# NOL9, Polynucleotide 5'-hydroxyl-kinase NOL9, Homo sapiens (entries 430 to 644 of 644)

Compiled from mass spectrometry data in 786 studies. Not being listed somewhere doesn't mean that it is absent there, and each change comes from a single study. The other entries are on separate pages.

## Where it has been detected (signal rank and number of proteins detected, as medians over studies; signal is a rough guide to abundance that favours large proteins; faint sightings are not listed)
- LGG275 astrocytoma cells: #3300 of 5300 (1 study)
- MEL202 R625G-DEG cells: #4000 of 7900 (1 study)
- iPSC-derived myoblasts: #3400 of 5700 (1 study)
- stem cell-derived islets: #3100 of 4700 (1 study)
- SET-2 cells: #3500 of 5900 (1 study)
- breast tumor: #3100 of 4600 (1 study)
- THP-1 macrophages: #3800 of 7100 (1 study)
- HPAC cells: #3600 of 6100 (1 study)
- KBM-7 cells: #4000 of 7500 (1 study)
- Mono-Mac-6 cells: #3600 of 6000 (1 study)
- THP-1 macrophages (Homo sapiens with Vaccinia virus): #3900 of 7200 (1 study)
- colon organoids: #4000 of 7500 (1 study)
- adrenal gland: #3800 of 6900 (2 studies, 3700 to 4000)
- tumor: #3700 of 6200 (1 study)
- GP2d cells: #3700 of 6200 (1 study)
- OECM-1 cells: #3800 of 6700 (1 study)
- blastocyst: #3600 of 5800 (1 study)
- retinal pigment epithelium: #4000 of 7100 (1 study)
- LNCaP AI cells: #3900 of 6700 (1 study)
- melanoma cells: #4100 of 7400 (1 study)
- LS1034 cells: #4200 of 7900 (1 study)
- U251 cells: #3900 of 6600 (2 studies, 2800 to 4900)
- granulosa cells: #3600 of 5700 (1 study)
- coronary artery endothelial cells: #3300 of 4800 (1 study)
- placenta barrier model: #4100 of 7200 (1 study)
- hepatocytes: #3400 of 5100 (1 study)
- mesangial cells: #4000 of 6800 (1 study)
- OCI-AML2 cells: #3700 of 6100 (1 study)
- osteoblasts: #4000 of 7100 (1 study)
- HFFF-TERT fibroblasts (Homo sapiens with Human betaherpesvirus 5): #4100 of 7000 (2 studies, 2700 to 5400)
- testis: #3700 of 5700 (1 study)
- liver spheroids: #3800 of 5900 (1 study)
- iPSC-derived retinal pigment epithelium: #4300 of 7600 (1 study)
- VL-17A cells: #3900 of 6100 (1 study)
- midbrain organoids: #3900 of 6300 (1 study)
- bone marrow mesenchymal stromal cells: #3800 of 5800 (1 study)
- pleura: #3700 of 5500 (1 study)
- metastatic pancreatic ductal adenocarcinoma tumor: #4200 of 7000 (1 study)
- NCI-H929 cells: #4600 of 8500 (1 study)
- liver metastasis: #4200 of 7000 (1 study)
- intestinal epithelial cell monolayers: #3800 of 5500 (1 study)
- JJN-3 cells: #4700 of 8400 (1 study)
- peripheral blood mononuclear cells: #4100 of 6300 (2 studies, 3700 to 4500)
- WM239A cells: #4400 of 7200 (1 study)
- patient-derived tumoroids: #4300 of 6600 (1 study)
- 2-cell embryo: #4100 of 6100 (1 study)
- colon cancer cells: #4200 of 6100 (1 study)
- articular chondrocytes: #4600 of 7200 (1 study)
- exocrine pancreas: #4500 of 6700 (1 study)
- kidney tubulointerstitium: #4500 of 6800 (1 study)
- HFFF2 cells: #4500 of 6700 (1 study)
- kidney: #4400 of 6400 (1 study)
- brain: #4400 of 6300 (1 study)
- HFFF2 cells (Homo sapiens with Human betaherpesvirus 5): #4600 of 6800 (1 study)
- GSC456 glioblastoma stem cells: #4800 of 7000 (1 study)
- TT cells: #5200 of 8100 (1 study)

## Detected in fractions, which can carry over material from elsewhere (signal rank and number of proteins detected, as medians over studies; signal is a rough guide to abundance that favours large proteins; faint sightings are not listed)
- U2OS cells, chromatin: #480 of 4400 (2 studies, 410 to 550)
- HEK293 cells, polysome fractions 9-10: #400 of 2900 (1 study)
- foreskin fibroblasts, nucleus: #530 of 4500 (1 study)
- H1299 cells, nuclear inclusions: #480 of 3300 (1 study)
- HEK293 cells, chromatin: #570 of 4500 (1 study)
- HEK293F cells, nucleus: #690 of 5100 (1 study)
- RS4;11 cells, cell surface: #520 of 2600 (1 study)
- HEK293 cells, polysome fractions 11-20: #490 of 2300 (1 study)
- ARH-77 cells, cell surface: #550 of 2500 (1 study)
- SU-DHL-5 cells, chromatin: #660 of 3400 (1 study)
- rhabdomyosarcoma cells, membranes: #810 of 4500 (1 study)
- U2OS cells, microtubule-enriched residue: #660 of 2800 (1 study)
- U2OS cells, nucleus: #690 of 3100 (1 study)
- EBV B lymphoblastoid cells, cell surface: #660 of 2700 (1 study)
- RPE1 cells, chromatin: #860 of 4600 (1 study)
- HEK293 cells, Sarkosyl-soluble fraction: #760 of 3300 (1 study)
- AMO-1 cells, cell surface: #680 of 2600 (1 study)
- naive pluripotent stem cells, chromatin: #1000 of 5600 (1 study)
- PNT2 cells, membranes: #790 of 3000 (1 study)
- HCT116 cells, nucleus: #880 of 3700 (2 studies, 410 to 1300)
- HEK293T cells, microsomes: #1200 of 6400 (1 study)
- IMR-90 cells, insoluble fraction: #1300 of 7300 (1 study)
- Huh7 cells, nucleus: #1100 of 4200 (1 study)
- metastatic melanoma tissue, extracellular vesicles: #1400 of 6000 (1 study)
- fibroblasts, nucleus (Homo sapiens with Murine respirovirus): #1600 of 6600 (1 study)
- fibroblasts, nucleus: #1700 of 6600 (1 study)
- engineered vascular tissue, ECM-enriched extract (guanidine): #1800 of 7800 (1 study)

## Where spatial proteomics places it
- nucleus: U2OS cells, NCI-H1568 cells, NCI-H1975 cells, NCI-H2009 cells, NCI-H727 cells, Flp-In 293 cells, HEK293 cells, SGBS adipocytes, SGBS preadipocytes, iNeurons, CFBE41o- cells
- nucleus, including nucleolus: HCC827 cells, MCF7 cells, NCI-H322 cells, U251 cells

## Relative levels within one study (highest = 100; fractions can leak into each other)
- pleura cancer cell lines 100, thyroid cancer cells 93, biliary tract cancer cell lines 82, liver cancer cell lines 69, down to autonomic ganglia cancer cell lines 32
- HCC2157 cells 100, BT-549 cells 85, MDA-MB-231 cells 59, HCC1599 cells 56, down to HCC1937 cells 44
- embryoid bodies 100, induced pluripotent stem cells 69, foreskin fibroblasts 50
- RS4;11 cells cell surface 100, EBV B lymphoblastoid cells cell surface 76, BEL-1 cells cell surface 48, REH cells cell surface 43, down to SUP-B15 cells cell surface 20
- HL-60 cells 100, RS4;11 cells 98, SIG-M5 cells 83, Kasumi-1 cells 76, down to OCI-AML2 cells 30
- KYSE-270 cells 100, SU.86.86 cells 52, COR-L24 cells 12, TT cells 6
- HEK293T cells 100, Jurkat cells 56, CAL-33 cells 54, SK-N-AS cells 42
- HuH-6 cells 100, HuH-1 cells 82, HLE cells 76, HLF cells 71, down to SNU-387 cells 33
- MIA PaCa-2 cells 100, AsPC-1 cells 64, PANC-1 cells 55, SW1990 cells 40, down to HPAC cells 20
- Huh-6 cells 100, HuH-1 cells 82, HLE cells 76, HepG2 cells 71, down to SNU-387 cells 33
- NIH:OVCAR-3 cells 100, ES-2 cells 85, A2780 cells 85, OVSAHO cells 72, down to SK-OV-3 cells 45
- fractions of neural stem cells: nucleus 100, whole 39, cytosol 22
- K562 cells 100, MOLM-16 cells 78, NOMO-1 cells 45
- fractions of HEK293T cells: microsomes 100, REEP5-positive ER membrane vesicles 56, whole 44
- fractions of HEK293T cells: microsomes 100, SEC61b-positive ER membrane vesicles 57, whole 38

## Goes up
- brain microvessels isolated from post-mortem human cortex | development group (neonates and infants) vs children and adults | 2.2x (n=10)
- extracellular vesicles isolated from the interstitium of human colon tissue | colon tumour vs non-tumour mucosa | 3.3x (n=10)
- embryoid bodies differentiated from human hi12 iPSCs vs human hi12 induced pluripotent stem cells | embryoid bodies vs iPSCs | 1.4x (n=3)
- crude chromatin fraction of human HEK293 cells | heat shock vs control | 1.7x (n=3)
- crude chromatin fraction of human HEK293 cells | heat shock followed by recovery vs control | 1.6x (n=3)
- human induced pluripotent stem cells 201B7 vs human dermal fibroblasts HDF1388 in culture | iPSC 201B7 vs parental dermal fibroblasts | 2.9x (n=3)
- human iPSC-derived (KOLF2.1J) neurons differentiated for 21 days | HSV-1 (MOI 1, 5 days) vs mock infection | 1.6x (n=3)
- immune cell-depleted cell pellets (tumor, hepatocyte and stromal cells) from liver tissue of patients with hepatocellular carcinoma | hepatocellular carcinoma tumor vs adjacent non-tumorous liver | 2.2x (n=29)
- primary human myotubes differentiated in culture from skeletal muscle myoblasts in serum-free medium | day 10 vs day 1 of differentiation, with IGF1 | 2.8x (n=4)
- human high-grade serous ovarian cancer cells | BCL2 inhibitor (72 h) vs DMSO | 23x (n=3)
- human PANC-1 pancreatic cancer cells | PRLX-93936 (500 nM, 10 h) vs DMSO | 1.8x (n=3)
- formalin-fixed paraffin-embedded pancreas tissue from people | pancreatoblastoma vs acinar cell carcinoma | 1.7x (n=10)
- human ReNcell neural stem cells differentiated into neurons | day 18 vs day 0 of neuronal induction, 3D culture | 1.3x (n=2)
- human THP-1 cells | Semliki Forest virus infection vs mock | 1.8x (n=4)
- human WaGa Merkel cell carcinoma cells | TA shRNA knockdown vs no knockdown, both with doxycycline for 9 days | 1.8x (n=3)
- human WaGa Merkel cell carcinoma cells | TA shRNA knockdown vs wild type (10 days) | 1.7x (n=3)

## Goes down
- human 22Rv1 prostate cancer cells | PeS-9 (4 µM, 48 h) vs DMSO vehicle | 1.5x (n=3)
- chromatin fraction of human BLaER1 cells | 24 h after induction vs uninduced, both DMSO vehicle | 2x (n=3)
- engineered cardiac microtissues from human embryonic stem cell-derived cardiomyocytes and fibroblasts | hESC-macrophage engraftment vs no macrophages, day 3 | 1.7x (n=7)
- human cerebral organoids derived from stem cells | day 70 vs day 0 of differentiation | 1.4x (n=4)
- FACS-sorted erythroid cells from in vitro differentiation of human CD34+ hematopoietic stem and progenitor cells | orthochromatic stage vs polychromatophilic stage | 1.8x (n=4)
- CD34-positive hematopoietic stem cells from mobilized peripheral blood of healthy donors, expanded in vitro | 14 days on 3D PDMS scaffolds vs day 0 | 1.7x (n=4)
- human induced pluripotent stem cells undergoing hepatogenic differentiation | day 12 of hepatogenic differentiation vs day 0 undifferentiated | 1.9x (n=4)
- human HT-1080 fibrosarcoma cells | miR-940 overexpression vs control pre-miR transfection | 2.1x (n=4)
- proliferative early-passage human IMR90 lung fibroblasts | Inflachromene (5 days) vs untreated | 1.6x (n=3)
- proliferative early-passage human IMR90 lung fibroblasts | DMAG-17 (3 days) vs untreated | 1.7x (n=3)
- induced hepatocytes differentiated from human iPSCs in culture vs human induced pluripotent stem cells | induced hepatocytes vs iPSCs, both control | 1.6x (n=5)
- H9 human embryonic stem cells differentiating into induced neurons by NGN2 induction | day 8 vs day 0 of neuronal differentiation | 1.4x (n=2)
- H9 human embryonic stem cells differentiating into induced neurons by NGN2 induction | day 10 vs day 0 of neuronal differentiation | 1.4x (n=2)
- human iPSC-derived NGN2-induced glial-free excitatory neurons (igNeurons) differentiated from iPSCs | 9 days of differentiation vs undifferentiated iPSCs | 2x (n=3)
- human iPSC-derived NGN2-induced glial-free excitatory neurons (igNeurons) differentiated from iPSCs | day 40 neurons vs undifferentiated iPSCs | 4.8x (n=3)
- human iPSC-derived endothelial cells vs human induced pluripotent stem cells | iPSC-derived endothelial cells (day 21) vs undifferentiated iPSCs | 2.2x (n=3)
- human induced pluripotent stem cells differentiated into keratinocytes in culture | day 17 of differentiation vs day 0 | 1.7x (n=5)
- human KOLF2.1J iPSCs differentiated into neurons in culture | day 10 of neuronal differentiation vs undifferentiated iPSCs | 1.8x (n=5)
- human KOLF2.1J iPSCs differentiated into neurons in culture | day 14 of neuronal differentiation vs undifferentiated iPSCs | 2.1x (n=5)
- human KOLF2.1J iPSCs differentiated into neurons in culture | day 21 of neuronal differentiation vs undifferentiated iPSCs | 2x (n=5)
- human KOLF2.1J iPSCs differentiated into neurons in culture | day 28 of neuronal differentiation vs undifferentiated iPSCs | 2.9x (n=5)
- NP-40-soluble proteins of human K562 cells | heat shock (0 h recovery) vs mock shock | 1.8x (n=3)
- NP-40-soluble proteins of human K562 cells | heat shock (1 h recovery) vs mock shock | 1.6x (n=3)
- NP-40-soluble proteins of human K562 cells | heat shock (2 h recovery) vs mock shock | 1.8x (n=3)
- human LUHMES cells differentiated towards neurons in culture | day 15 of differentiation vs day 0, wild type | 1.5x (n=3)
- human MCF10A cells | TGF-β1 (10 days) vs untreated | 1.4x (n=2)
- human MCF-7 breast cancer cells FACS-sorted from 3D spheroids | co-culture with neural progenitor cells vs spheroids alone | 1.5x (n=4)
- human MDA-MB-231 breast cancer cells | palbociclib (7 days) vs DMSO, in serum-containing medium | 1.5x (n=2)
- human MM.1S multiple myeloma cells | E14 (1 µM, 18 h) vs DMSO | 1.5x (n=4)
- human ReNcell neural stem cells differentiated into neurons | day 8 vs day 0 of neuronal induction, 2D culture | 1.5x (n=2)
- human ReNcell neural stem cells differentiated into neurons | day 18 vs day 0 of neuronal induction, 2D culture | 1.4x (n=2)

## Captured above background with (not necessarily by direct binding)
- GFP pull-downs from chromatin-enriched fractions of human cells | GFP-ELOF1 pull-down vs GFP alone, untreated | 7.4x (n=4)
- GFP pull-downs from chromatin-enriched fractions of human cells | GFP-ELOF1 pull-down vs GFP alone, after UV | 13x (n=4)
- GFP pull-downs from chromatin-enriched fractions of human cells | mutant GFP-ELOF1 pull-down vs GFP alone, untreated | 12x (n=4)
- GFP pull-downs from chromatin-enriched fractions of human cells | mutant GFP-ELOF1 pull-down vs GFP alone, after UV | 19x (n=4)
- streptavidin pull-downs from human cells expressing miniTurbo-OPTN-GFP | biotin labeling vs no biotin, both after bafilomycin A1 pretreatment | 5.2x (n=4)
- streptavidin pull-downs of biotinylated proteins from fixed human cultured cells | 45S rRNA FISH+ labeling vs control | quantified only in 45S rRNA FISH+ (n=3)
- anti-EZH2 pull-downs from human DIPG007 diffuse midline glioma cells vs anti-IgG control pull-downs from human DIPG007 diffuse midline glioma cells | EZH2 pull-down vs IgG control | quantified only in EZH2 IP (n=3)
- anti-GFP pull-downs from human Flp-In cells expressing GFP, induced with doxycycline | HMGN5-GFP pull-down vs GFP alone | quantified only in HMGN5 bait (n=3)
- streptavidin BioID pull-downs from human HEK293 T-REx Flp-In cells | BirA*-ALKBH5 pull-down vs BirA* alone | quantified only in ALKBH5 bait (n=3)
- anti-HA pull-downs from formaldehyde-crosslinked human HAP1 cells | SRBD1-HA pull-down vs parental cells without HA tag | quantified only in SRBD1-HA bait (n=4)
- GFP-Trap pull-downs from doxycycline-induced human Flp-In T-REx 293 cells | GFP-FIP200 pull-down vs GFP alone, EBSS starvation for 2 h | 24x (n=3)
- anti-Flag pull-downs from human HEK293 cells stably expressing Flag vector or Flag-GNL3 | Flag-GNL3 pull-down vs Flag vector control pull-down | quantified only in Flag-GNL3 (n=3)
- streptavidin pull-downs of biotinylated proteins from human HEK293 Flp-In cells expressing TurboID-RNF10 vs streptavidin pull-downs of biotinylated proteins from human HEK293 Flp-In cells expressing TurboID-eGFP | TurboID-RNF10 (24 h) pull-down vs TurboID-eGFP (6 h induction) pull-down | 4.1x (n=3)
- Strep-Tactin pull-downs from human HEK293T cell lysate | H1.2 pull-down vs empty beads | quantified only in H1.2 (n=3)
- Strep-tag pull-downs from human HEK293T cell lysate with recombinant H1.2 bait vs Strep-tag pull-downs from human HEK293T cell lysate with no bait protein | H1.2 pull-down vs beads only | quantified only in H1.2 wild-type (n=3)
- Strep-Tactin pull-downs from human HEK293T whole cell extract | Strep-tagged ubiquitin pull-down vs empty beads | 3.3x (n=3)
- anti-GFP chromatin pull-downs from human HEK293T cells with doxycycline-induced GFP-tagged protein | ZBTB11-GFP pull-down vs GFP alone | quantified only in ZBTB11-GFP (n=2)
- anti-GFP pull-downs from human HEK293T cells transiently expressing GFP-fusion proteins | GFP-TRIB3 pull-down vs GFP alone | quantified only in TRIB3 WT (n=3)
- anti-GFP pull-downs from human HEK293T cells transiently expressing GFP-fusion proteins | GFP-TRIB3 N-terminal deletion pull-down vs GFP alone | quantified only in TRIB3 dN (n=3)
- anti-GFP pull-downs from human HEK293T cells transiently expressing GFP-fusion proteins | GFP-TRIB3 C-terminal deletion pull-down vs GFP alone | quantified only in TRIB3 dC (n=3)
- human 293T cells expressing APEX2 alone or APEX2-tagged ER exit site components | APEX2-SEC13 vs APEX2 alone, in parental cells | quantified only in PAR SEC13 (n=4)
- human 293T cells expressing APEX2 alone or APEX2-tagged ER exit site components | APEX2-SEC13 vs APEX2 alone, in TECPR2 mutant cells | quantified only in MUT SEC13 (n=4)
- human 293T cells expressing APEX2 alone or APEX2-tagged ER exit site components | APEX2-SEC31A vs APEX2 alone, in TECPR2 mutant cells | quantified only in MUT SEC31A (n=4)
- streptavidin-bead pull-downs from human HEK293T cell lysate | chromatosome (unmodified H1.2) pull-down vs empty beads | 8.2x (n=3)
- anti-dsRNA antibody pull-downs from RNase T1-treated human HEK293T cell lysate | K1 anti-dsRNA antibody pull-down vs control, after RNase T1 treatment | quantified only in K1 antibody (n=4)
- native mononucleosome chromatin immunoprecipitates from human HEK293T cells | VPS72 antibody IP vs GFP antibody IP | 5x (n=2)
- anti-His magnetic bead pull-downs from lysates of human Huh7 cells | His-VHHp62 pull-down vs beads without VHHp62 | 3.6x (n=3)
- anti-FLAG pull-downs from nuclear extract of human induced pluripotent stem cells | MBD3-3xFLAG pull-down vs untagged control pull-down | quantified only in MBD3-FLAG (n=3)
- ChIP pull-downs of crosslinked chromatin from human Jurkat cells | MYB ChIP vs IgG ChIP, both DMSO-treated | 5.3x (n=4)
- ChIP pull-downs of crosslinked chromatin from human Jurkat cells | MYB ChIP vs IgG ChIP, both dTAG-treated | 2.8x (n=4)
- His6-tagged bait pull-downs on m-IMAC columns from human MCF-7 cell lysate | His6-Max pull-down vs His6-GFP control pull-down | 3.8x (n=3, technical repeats)
- anti-EVI1 immunoprecipitates from nuclear lysates of human MUTZ3 cells vs IgG control immunoprecipitates from nuclear lysates of human MUTZ3 cells | EVI1 IP vs IgG IP, in 4x PLASS control cells | quantified only in EVI1 IP PLASS (n=3)
- anti-EVI1 immunoprecipitates from nuclear lysates of human MUTZ3 cells vs IgG control immunoprecipitates from nuclear lysates of human MUTZ3 cells | EVI1 IP vs IgG IP, in 4x PLDLS cells | quantified only in EVI1 IP PLDLS (n=3)
- RIME pull-downs from human OCI-Ly7 lymphoma cells | anti-PCGF6 pull-down vs rabbit IgG, DMSO-treated cells | quantified only in PCGF6 DMSO (n=4)
- streptavidin pull-downs of biotinylated proteins from human RKO cells expressing TurboID-TRIM52 vs streptavidin pull-downs of biotinylated proteins from human RKO cells expressing TurboID-EGFP | TurboID-TRIM52 pull-down vs TurboID-EGFP pull-down, both untreated | 2x (n=3)
- streptavidin pull-downs of biotinylated proteins from human RKO cells expressing TurboID-TRIM52 vs streptavidin pull-downs of biotinylated proteins from human RKO cells expressing TurboID-EGFP | TurboID-TRIM52 pull-down vs TurboID-EGFP pull-down, both with epoxomicin | 2.9x (n=3)
- streptavidin pull-downs from human SH-SY5Y cells stably expressing myc-APEX2-CCNF | APEX2-CCNF biotinylation with biotin-phenol vs without biotin-phenol | 7.8x (n=3)
- Ni-NTA pull-downs of RNF4-TULIP2 constructs from human U2OS cells | RNF4-TULIP2 pull-down vs RNF4-TULIP2-ΔGG pull-down | quantified only in RNF4-TULIP2 (n=2)
- anti-GFP nanobody pull-downs from nuclear extracts of human U2OS cells | YFP-PML pull-down vs wild-type control pull-down, both untreated | 5x (n=4)
- anti-GFP nanobody pull-downs from nuclear extracts of human U2OS cells | YFP-PML pull-down vs wild-type control pull-down, both treated with 1 uM arsenic for 2 h | 6.9x (n=4)

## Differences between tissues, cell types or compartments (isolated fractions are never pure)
- Homo sapiens | embryonal carcinoma cells vs foreskin fibroblasts | 2x higher (n=3)
- Homo sapiens CD4+ T cells | nucleus vs cytosol, resting cells | 10x higher (n=3)
- Homo sapiens cultured cells | nucleus vs cytoplasm in mock-infected cells | 75x higher (n=4)
- Homo sapiens | fibroblasts vs iPSCs | 1.3x lower (n=3)
- Homo sapiens | foreskin fibroblasts vs H9 embryonic stem cells | 1.7x lower (n=3)
- Homo sapiens | foreskin fibroblasts vs HS980 embryonic stem cells | 1.6x lower (n=3)
- Homo sapiens foreskin fibroblasts | nuclear vs cytoplasmic fraction, mock-infected | quantified only in Nucleus mock (n=3)
- Homo sapiens | HCT116 vs HCT15 cells, both with BSA vehicle | 1.5x lower (n=6)
- Homo sapiens HEK293F cells | nuclear fraction vs cytoplasmic fraction | 15x higher (n=4)
- human HEK293T cells expressing cleavable epitope-tagged REEP5 | microsomes vs cell lysate | 2.2x higher (n=3)
- human HEK293T cells expressing cleavable epitope-tagged SEC61b | microsomes vs cell lysate | 2.5x higher (n=3)
- Homo sapiens | HT-29 cells vs iPSCs | 1.3x lower (n=3)
- Homo sapiens | HUVECs vs iPSCs | 2.8x lower (n=3)
- Homo sapiens | KURAMOCHI vs NIHOVCAR3 cells | 1.6x lower (n=6)
- Homo sapiens | liver sinusoidal endothelial cells vs hepatocytes | 3.1x higher (n=3)
- human neural stem cells | nucleus vs whole cell input | 2.4x higher (n=4)
- human neural stem cells | nucleus vs cytosol | 4.3x higher (n=4)
- Homo sapiens | skull vs vertebra | 1.5x higher (n=15)

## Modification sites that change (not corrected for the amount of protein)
- S39 phosphorylation (Q5SY16): human PANC-1 pancreatic carcinoma cells | vvDD-IL2 vaccinia virus infection vs mock | 1.7x higher (n=4)
- S487 phosphorylation (Q5SY16): human HCT116 cells | Salmonella infection (2 h) vs uninfected | 2x higher (n=3)
- S487 phosphorylation (Q5SY16): human MIA PaCa-2 pancreatic cancer cells | MRTX1257 (24 h) vs DMSO | 1.4x higher (n=4)
- S487 phosphorylation (Q5SY16): human pancreatic ductal adenocarcinoma cells | copanlisib (24 h) vs vehicle control (24 h) | 2.1x higher (n=3)
- S487 phosphorylation (Q5SY16): human pancreatic ductal adenocarcinoma cells | copanlisib plus subasumstat (24 h) vs vehicle control (24 h) | 1.8x higher (n=3)
- S487 phosphorylation (Q5SY16): human RPE-1 retinal pigment epithelial cells | DYRK1A(WT)-SFB overexpression vs parental | 4.6x higher (n=4)
- S487 phosphorylation (Q5SY16): human RPE-1 retinal pigment epithelial cells | kinase-dead DYRK1A(K188R)-SFB vs wild-type DYRK1A-SFB overexpression | 5x lower (n=4)
- S487 phosphorylation (Q5SY16): human SU-DHL-4 cells | additional 10% serum (10 min) vs untreated | 24x higher (n=4)
- S487 and/or T492 phosphorylation (Q5SY16): differentiated human SGBS adipocytes at day 12 | 2 µM rosiglitazone vs solvent control | 3.5x lower (n=4)
- S84 phosphorylation (Q5SY16): human DLD-1 cells | 10% serum (10 min) vs untreated | 7.3x lower (n=4)